**PTCD1 (PPR_long domain-containing protein), Chlorocebus sabaeus [A0A0D9RYX8]**

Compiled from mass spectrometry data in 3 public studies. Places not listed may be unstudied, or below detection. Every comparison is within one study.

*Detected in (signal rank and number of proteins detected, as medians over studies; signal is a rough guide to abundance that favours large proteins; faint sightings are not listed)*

* Vero E6 cells (Chlorocebus sabaeus with Severe acute respiratory syndrome coronavirus 2) — rank 2000 of 5200 (2 studies, 900 to 3100)
* Vero E6 cells — rank 2100 of 5100 (2 studies, 1300 to 2900)
* COS-7 cells — rank 3900 of 7900 (1 study)